# Danio rerio rpl17 (Large ribosomal subunit protein uL22)

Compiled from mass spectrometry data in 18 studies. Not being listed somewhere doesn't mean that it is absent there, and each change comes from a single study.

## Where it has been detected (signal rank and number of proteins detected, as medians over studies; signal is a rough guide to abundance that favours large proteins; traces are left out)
  medulla oblongata; rank 21 of 580 (1 study)
  telencephalon; rank 33 of 700 (1 study)
  liver; rank 90 of 5200 (1 study)
  larva; rank 110 of 1300 (1 study)
  larval trunk; rank 280 of 5700 (1 study)
  endothelial cells; rank 200 of 2000 (1 study)
  PAC2 cells; rank 520 of 6400 (1 study)
  embryo; rank 270 of 1500 (3 studies, 160 to 340)
  eye; rank 390 of 2700 (1 study)
  atrium; rank 780 of 5300 (1 study)
  sperm; rank 750 of 4700 (1 study)
  ventricle; rank 770 of 5000 (1 study)
  heart; rank 380 of 1200 (1 study)
  gut; rank 270 of 480 (1 study)
  gastrointestinal tract; rank 510 of 1700 (1 study)
  testis; rank 600 of 1100 (1 study)

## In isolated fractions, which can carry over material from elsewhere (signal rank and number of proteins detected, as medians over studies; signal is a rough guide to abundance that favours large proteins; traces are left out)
  skeletal muscle, mitochondria; rank 140 of 1100 (1 study)
  lens, cortex; rank 260 of 1600 (1 study)
  lens, nucleus; rank 410 of 1500 (1 study)